Tb927.1.3000, amidohydrolase, putative in Trypanosoma brucei

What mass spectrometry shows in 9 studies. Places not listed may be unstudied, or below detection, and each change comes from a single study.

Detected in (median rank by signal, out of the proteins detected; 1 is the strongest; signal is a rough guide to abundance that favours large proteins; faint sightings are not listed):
cultured cells [rank 1200 of 3500 (7 studies, 350 to 1600)]
bloodstream-form parasites (Trypanosoma brucei brucei with Mus musculus) [rank 1600 of 5300 (1 study)]
bloodstream form [rank 1400 of 3900 (1 study)]